## Foxk1-deficient versus wild-type resting mouse CD8+ T cells

Unstimulated CD8+ T cells lacking the forkhead transcription factor Foxk1 were compared with wild-type CD8+ T cells. Foxk1 regulates metabolic and autophagy genes in other cell types. This comparison asks whether its loss alters the resting T cell proteome before any activation.

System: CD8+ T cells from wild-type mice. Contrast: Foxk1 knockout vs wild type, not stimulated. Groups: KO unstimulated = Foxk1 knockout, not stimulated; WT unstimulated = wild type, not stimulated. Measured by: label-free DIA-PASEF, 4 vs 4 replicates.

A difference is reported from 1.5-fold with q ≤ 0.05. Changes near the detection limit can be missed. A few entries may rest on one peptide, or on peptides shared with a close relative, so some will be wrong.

Of 7024 proteins compared, none was higher and 1 lower in “KO unstimulated” than in “WT unstimulated”.

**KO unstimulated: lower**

| Gene name | Protein id | Fold change | q |
| --- | --- | --- | --- |
| Foxk1 | P42128 | 2.3× | 0.003 |

Foxk1 itself is lower in the deficient cells. It is still detected there, but at a reduced level.